Title: 103E1.170 (Mannose-6-phosphate isomerase) in Neurospora crassa [Q870Y1]

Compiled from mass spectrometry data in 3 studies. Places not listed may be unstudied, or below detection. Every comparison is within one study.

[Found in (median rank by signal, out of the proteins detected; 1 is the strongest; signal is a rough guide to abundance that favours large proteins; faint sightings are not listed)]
- conidia; no. 640 of 3600 (1 study)
- cultured cells; no. 900 of 3200 (2 studies, 840 to 960)
- mycelium; no. 970 of 3600 (1 study)